Pyrophosphate--fructose 6-phosphate 1-phosphotransferase subunit alpha (PFP-ALPHA), Hordeum vulgare

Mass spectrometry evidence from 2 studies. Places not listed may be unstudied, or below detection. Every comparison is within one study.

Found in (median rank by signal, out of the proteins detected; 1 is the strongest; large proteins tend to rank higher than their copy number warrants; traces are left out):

root  #140 of 1900 (1 study)
shoot  #190 of 1800 (1 study)
root tip  #440 of 3900 (1 study)

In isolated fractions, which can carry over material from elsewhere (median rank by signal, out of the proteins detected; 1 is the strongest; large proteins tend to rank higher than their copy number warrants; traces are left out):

root tip, chromosome-depleted fraction  #330 of 4200 (1 study)
root tip, chromosomes  #360 of 3400 (1 study)